## Cbln1 (Cerebellin-1), Rattus norvegicus

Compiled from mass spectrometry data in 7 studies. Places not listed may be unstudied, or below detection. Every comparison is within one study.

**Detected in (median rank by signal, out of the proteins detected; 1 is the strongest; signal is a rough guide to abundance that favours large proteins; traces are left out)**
dorsal striatum  #20 of 66 (1 study)
hypothalamus  #25 of 77 (1 study)
prefrontal cortex  #30 of 64 (1 study)
amygdala  #33 of 76 (1 study)
cerebellum molecular layer  #1900 of 5100 (1 study)
nucleus accumbens  #2000 of 3700 (2 studies, 34 to 3900)
hippocampus  #3300 of 8500 (2 studies, 2900 to 3700)
cerebellar white matter  #2900 of 4900 (1 study)

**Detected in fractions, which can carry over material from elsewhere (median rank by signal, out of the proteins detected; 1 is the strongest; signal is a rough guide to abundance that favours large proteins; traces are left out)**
cultured neuronal cells, culture medium  #450 of 2900 (1 study)

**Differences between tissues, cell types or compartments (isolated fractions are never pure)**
Rattus norvegicus brain; synaptic vesicle fraction vs synaptosome fraction: 2.1x lower (n=3)